Oryza sativa Os02g0567800 – Os02g0567800 protein

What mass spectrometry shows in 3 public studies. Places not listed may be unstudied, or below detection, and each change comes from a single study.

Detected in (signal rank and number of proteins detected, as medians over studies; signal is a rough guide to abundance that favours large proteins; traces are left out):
  seed | #1100 of 6000 (1 study)
  leaf | #2600 of 7700 (2 studies, 2500 to 2600)
  shoot (Oryza sativa with Rhizoctonia solani) | #2600 of 4300 (1 study)
  shoot | #2600 of 4300 (1 study)

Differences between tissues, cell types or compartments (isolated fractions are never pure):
  Oryza sativa | seed vs leaf | 2.9-fold higher (n=3)